**1-Hexadecanol**

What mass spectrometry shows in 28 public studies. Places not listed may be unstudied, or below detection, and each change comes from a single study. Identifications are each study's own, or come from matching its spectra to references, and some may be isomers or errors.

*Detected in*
blood plasma (Homo sapiens)  2 studies
liver (Mus musculus)  2 studies
cultured cells (Acinetobacter johnsonii)  1 study
cultured cells (Acinetobacter radioresistens)  1 study
blood plasma (Bos taurus)  1 study
uterine fluid (Bos taurus)  1 study
cultured cells (Escherichia coli)  1 study
feces (Felis catus)  1 study
MDA-MB-468 cells (Homo sapiens)  1 study
cerebrospinal fluid (Homo sapiens)  1 study
PC-3 cells (Homo sapiens)  1 study
K562 cells (Homo sapiens)  1 study
blood serum (Homo sapiens)  1 study
feces (Homo sapiens)  1 study
blood (Homo sapiens)  1 study
HEK293T cells (Homo sapiens)  1 study
bone marrow-derived macrophages (Mus musculus)  1 study
blood plasma (Mus musculus)  1 study
heart (Mus musculus)  1 study
kidney (Mus musculus)  1 study
heart ventricle (Mus musculus)  1 study
skeletal muscle (Mus musculus)  1 study
subcutaneous adipose tissue (Mus musculus)  1 study
blood serum (Mus musculus)  1 study
brain (Rattus norvegicus)  1 study
cultured cells (Streptococcus gordonii)  1 study
cultured cells (Streptococcus mutans)  1 study
cultured cells (Streptococcus oralis)  1 study
feces (Sus scrofa)  1 study
feces (Sus scrofa with Escherichia coli)  1 study
wine (Vitis vinifera)  1 study

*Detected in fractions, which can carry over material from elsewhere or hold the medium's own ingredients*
skeletal muscle, mitochondrial matrix (Mus musculus)  2 studies
skeletal muscle, extramitochondrial buffer (Mus musculus)  2 studies
cultured cells, culture medium (Acinetobacter johnsonii)  1 study
cultured cells, culture medium (Acinetobacter radioresistens)  1 study
leaf, apoplastic fluid (Arabidopsis thaliana)  1 study
skeletal muscle, mitochondria (Mus musculus)  1 study

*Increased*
CSF1-Fc vs saline, both fed [liver of adult male C57BL/6J mice]: 1.7× (n=4)
CSF1-Fc vs saline, both after 24 h fast [liver of adult male C57BL/6J mice]: 2.1× (n=4)

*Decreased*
clindamycin with placebo (days 26-28) vs baseline [feces of healthy adult domestic shorthair cats]: 1.9× (n=8)